RUN domain-containing protein (CELE_T10B10.3) in Caenorhabditis elegans

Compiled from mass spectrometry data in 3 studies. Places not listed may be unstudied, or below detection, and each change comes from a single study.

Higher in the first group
UV-B (60 mJ/cm2, 6 h) vs mock treatment [whole L1 larvae of Caenorhabditis elegans (wild type N2)]: 1.7-fold (n=5)
UV-B (60 mJ/cm2, 6 h) vs mock treatment [whole L1 larvae of Caenorhabditis elegans lin-52(n771) mutants]: 1.7-fold (n=5)
day 15 vs day 1 of adulthood, wild type [whole adult C. elegans worms]: 3.5-fold (n=4)

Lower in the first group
daf-2(e1370) vs wild type, both at day 15 of adulthood [whole adult C. elegans worms]: 3.4-fold (n=4)

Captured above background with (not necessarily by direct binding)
Sip1 pull-down vs pre-immune serum control, at 20 °C [antiserum co-immunoprecipitations from lysate of mixed-stage Caenorhabditis elegans worms]: quantified only in Sip1 20 °C (n=3)
Hsp16.2 pull-down vs pre-immune serum control, at 20 °C [antiserum co-immunoprecipitations from lysate of mixed-stage Caenorhabditis elegans worms]: quantified only in Hsp16.2 20 °C (n=3)